Pseudomonas aeruginosa PA1203, Peroxiredoxin [Q9I4D5]

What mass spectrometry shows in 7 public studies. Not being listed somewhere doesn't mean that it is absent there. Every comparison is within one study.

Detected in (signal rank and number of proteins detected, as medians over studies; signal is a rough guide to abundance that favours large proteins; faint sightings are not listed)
  cultured cells	no. 1300 of 2800 (7 studies, 410 to 2100)

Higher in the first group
  Pseudomonas aeruginosa cultured in LB medium to early stationary phase; oxaborole-resistant mutant 5 vs wild type: 1.5x (n=4)
  Pseudomonas aeruginosa cultured in LB medium to early stationary phase; oxaborole-resistant mutant 7 vs wild type: 1.6x (n=4)

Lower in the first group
  Pseudomonas aeruginosa clinical isolate LESB58 grown in cation-adjusted Mueller-Hinton broth; carbenicillin (4 h) vs untreated 4 h control: 2.3x (n=4)